== ETHE1 ETHE1 persulfide dioxygenase, Equus caballus ==

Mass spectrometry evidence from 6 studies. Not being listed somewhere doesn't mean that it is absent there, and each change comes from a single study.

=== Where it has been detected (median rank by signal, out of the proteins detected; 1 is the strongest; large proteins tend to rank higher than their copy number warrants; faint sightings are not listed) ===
* articular cartilage; #680 of 3000 (1 study)
* left atrium; #700 of 3100 (3 studies, 690 to 920)
* common digital extensor tendon; #850 of 3800 (1 study)
* left ventricle; #840 of 3600 (2 studies, 600 to 1100)
* myofibroblasts; #890 of 3200 (1 study)
* right atrium; #1000 of 3900 (2 studies, 740 to 1300)
* superficial digital flexor tendon; #1100 of 4600 (1 study)
* right ventricle; #1200 of 4600 (1 study)
* deep digital flexor tendon; #1200 of 3900 (1 study)

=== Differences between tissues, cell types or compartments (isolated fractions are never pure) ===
* deep digital flexor tendon vs common digital extensor tendon, in Equus caballus: 1.5x lower (n=19)